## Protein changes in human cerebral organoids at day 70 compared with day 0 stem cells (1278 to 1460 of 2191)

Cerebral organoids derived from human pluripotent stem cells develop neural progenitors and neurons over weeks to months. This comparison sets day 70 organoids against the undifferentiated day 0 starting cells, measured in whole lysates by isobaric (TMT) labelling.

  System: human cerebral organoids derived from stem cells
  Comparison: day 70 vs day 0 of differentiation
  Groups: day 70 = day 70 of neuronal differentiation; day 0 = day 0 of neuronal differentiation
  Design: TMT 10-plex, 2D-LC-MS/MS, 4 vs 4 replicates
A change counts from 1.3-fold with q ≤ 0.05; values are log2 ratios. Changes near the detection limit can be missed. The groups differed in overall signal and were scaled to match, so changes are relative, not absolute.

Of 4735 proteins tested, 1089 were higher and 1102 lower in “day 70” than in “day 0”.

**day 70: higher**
gene,log2 ratio,replicates agreeing,q
LANCL2,+0.7,4/4,0.006
LLGL1,+0.7,4/4,0.0003
CNPY4,+0.7,4/4,0.001
PITPNA,+0.7,4/4,0.001
PFDN5,+0.7,4/4,0.002
SGTB,+0.7,3/3,0.03
PTPRS,+0.7,4/4,0.002
ROBO1,+0.7,2/2,0.02
UBE2N,+0.7,4/4,0.0007
RELCH,+0.7,4/4,0.03
HAGH,+0.7,4/4,0.004
GIT1,+0.7,4/4,0.0005
BCAR1,+0.7,2/2,0.05
IQSEC1,+0.7,4/4,0.006
CELSR2,+0.7,4/4,0.002
RNH1,+0.7,4/4,0.02
PSMB7,+0.7,4/4,0.0008
DNM3,+0.7,4/4,0.0007
NTRK2,+0.7,4/4,0.01
MPI,+0.7,4/4,0.005
IP6K1,+0.7,4/4,0.005
ABHD10,+0.7,4/4,0.004
CLVS2/CLVS1,+0.7,3/3,0.02
PSMA6,+0.7,4/4,0.0003
HOOK3,+0.7,4/4,0.01
UBA2,+0.7,4/4,0.001
DYRK1A,+0.7,4/4,0.004
PRDX5,+0.7,4/4,0.0002
AP2B1,+0.7,4/4,0.0002
LRRC37A2,+0.7,4/4,0.009
DIS3L2,+0.7,4/4,0.001
PANK4,+0.7,4/4,0.002
ELAVL4,+0.7,4/4,0.05
DOCK4,+0.7,4/4,0.01
MTAP,+0.7,4/4,0.002
BMP1,+0.7,4/4,0.006
EIF4B,+0.7,4/4,0.002
PSMB5,+0.7,4/4,0.0004
EEF1G,+0.7,4/4,0.0002
DCTN4,+0.7,4/4,0.0007
DIP2B,+0.7,4/4,0.001
FDPS,+0.7,4/4,0.002
RAB4A,+0.7,2/2,0.05
BPGM,+0.7,4/4,0.008
ATP8A1,+0.7,4/4,0.004
EIF2B1,+0.7,4/4,0.006
FABP5,+0.7,4/4,0.005
RP2,+0.7,4/4,0.001
GALC,+0.7,4/4,0.0009
RAB6B,+0.7,4/4,0.0002
ATP2B1,+0.7,4/4,0.0005
CD47,+0.7,4/4,0.02
TOLLIP,+0.7,3/3,0.007
NAE1,+0.7,4/4,0.001
PSMB4,+0.7,4/4,0.004
SYN2,+0.7,4/4,0.003
COMMD3,+0.7,4/4,0.01
STAMBP,+0.7,4/4,0.03
BSCL2,+0.7,4/4,0.004
AGPAT3,+0.7,2/2,0.05
C2CD5,+0.7,4/4,0.01
FOXK1,+0.7,4/4,0.03
RETREG2,+0.7,4/4,0.005
VAPA,+0.7,4/4,0.0004
OLA1,+0.7,4/4,0.001
ASRGL1,+0.7,4/4,0.002
PLXNA1,+0.7,4/4,0.002
HSP90AA1,+0.7,4/4,0.0002
ATP6V1H,+0.7,4/4,0.001
BRK1,+0.7,4/4,0.002
RAB18,+0.7,4/4,0.001
MSL3/MSL3B,+0.7,4/4,0.02
CLCN3,+0.7,4/4,0.003
DCXR,+0.7,4/4,0.0008
KIF3A,+0.7,4/4,0.005
PDXP,+0.7,4/4,0.003
TH,+0.7,3/3,0.02
FN3K,+0.7,4/4,0.009
TMEM65,+0.7,4/4,0.0005
TMED4,+0.7,4/4,0.002
TSG101,+0.7,4/4,0.0007
FYN,+0.7,3/3,0.02
SPTAN1,+0.7,4/4,0.0007
ARPC2,+0.7,4/4,0.0004
ACOT7,+0.7,4/4,0.0007
SH3GL1,+0.7,4/4,0.003
ACTR3,+0.6,4/4,0.0006
CAMSAP1,+0.6,4/4,0.009
JAM3,+0.6,2/2,0.05
SHTN1,+0.6,4/4,0.01
PRXL2B,+0.6,4/4,0.01

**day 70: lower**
gene,log2 ratio,replicates agreeing,q
RPS6,-0.7,4/4,0.004
ICMT,-0.7,2/2,0.03
AARS2,-0.7,4/4,0.004
LYRM7,-0.7,3/3,0.006
SPTLC2,-0.7,3/3,0.02
RPL9,-0.7,4/4,0.0002
TRIP13,-0.7,3/3,0.01
POLDIP2,-0.7,4/4,0.002
JMJD1C,-0.7,2/2,0.03
RPS9,-0.7,4/4,0.0002
DDX20,-0.7,4/4,0.002
PMM2,-0.7,2/2,0.05
RFC5,-0.7,4/4,0.0004
EXOSC4,-0.7,4/4,0.02
PHYH,-0.7,3/3,0.005
NOP10,-0.7,3/3,0.02
OXA1L,-0.7,3/3,0.02
PTGES3,-0.7,4/4,0.0008
NAT10,-0.7,4/4,0.001
RPS13,-0.7,4/4,0.0002
CTBP2,-0.7,4/4,0.0008
CYB5A,-0.7,4/4,0.002
AKAP8,-0.7,4/4,0.002
NUP85,-0.7,4/4,0.0009
CEMIP2,-0.7,4/4,0.01
NLN,-0.7,4/4,0.0005
NUP205,-0.7,4/4,0.0003
RBM14,-0.7,4/4,0.0009
ANO10,-0.7,4/4,0.0009
FUBP3,-0.7,4/4,0.0004
EXOSC5,-0.7,3/3,0.008
NKRF,-0.7,4/4,0.004
TRIM28,-0.7,4/4,0.0004
ABCF2,-0.7,4/4,0.003
PHB2,-0.7,4/4,0.001
NDUFAF2,-0.7,4/4,0.001
GPX7,-0.7,2/2,0.03
RPL11,-0.7,4/4,0.0002
MRPL48,-0.7,4/4,0.005
RACK1,-0.7,4/4,0.0004
VRK1,-0.7,4/4,0.002
GTF3C2,-0.7,4/4,0.03
TSR1,-0.7,2/2,0.04
HDAC1,-0.7,3/3,0.01
MRE11,-0.7,4/4,0.002
FDFT1,-0.7,4/4,0.0003
TRIM24,-0.7,4/4,0.001
HSPA14,-0.7,3/3,0.006
TIMM50,-0.7,4/4,0.001
DUT,-0.7,4/4,0.002
ACAA2,-0.7,4/4,0.0007
HNRNPAB,-0.7,4/4,0.002
RFC1,-0.7,3/3,0.02
PDHX,-0.7,4/4,0.01
PSME3,-0.7,4/4,0.01
ARFGAP2,-0.7,2/2,0.03
NFU1,-0.7,4/4,0.003
NOSIP,-0.7,4/4,0.008
RANGAP1,-0.7,4/4,0.0008
RRP7A,-0.7,4/4,0.007
EED,-0.7,4/4,0.002
NUP58,-0.7,4/4,0.002
FLOT2,-0.7,4/4,0.0005
DNAJA2,-0.7,4/4,0.0004
DDOST,-0.7,4/4,0.0003
SLC3A2,-0.7,4/4,0.0003
ORC5,-0.7,4/4,0.02
CDC73,-0.7,4/4,0.003
UMPS,-0.7,4/4,0.001
PMPCB,-0.7,4/4,0.0005
AGPS,-0.7,4/4,0.0004
ARHGEF40,-0.7,2/2,0.03
ANAPC1,-0.7,3/3,0.02
PABPC1,-0.7,4/4,0.001
SMPD4,-0.7,4/4,0.002
PDXDC1,-0.7,4/4,0.001
PLD3,-0.7,4/4,0.001
IPO4,-0.7,4/4,0.02
ARFGEF1/ARFGEF2,-0.7,4/4,0.002
IPO8,-0.7,2/2,0.04
STOML2,-0.6,4/4,0.001
MRPL47,-0.6,4/4,0.02
PRDX4,-0.6,4/4,0.001
INTS5,-0.6,4/4,0.007
MRPL21,-0.6,3/3,0.02
NT5DC2,-0.6,4/4,0.0008
TXNDC12,-0.6,4/4,0.0008
CALD1,-0.6,4/4,0.008
TAX1BP3,-0.6,4/4,0.007
RPS19,-0.6,4/4,0.0002
SPG7,-0.6,3/3,0.01
HIGD1A,-0.6,4/4,0.01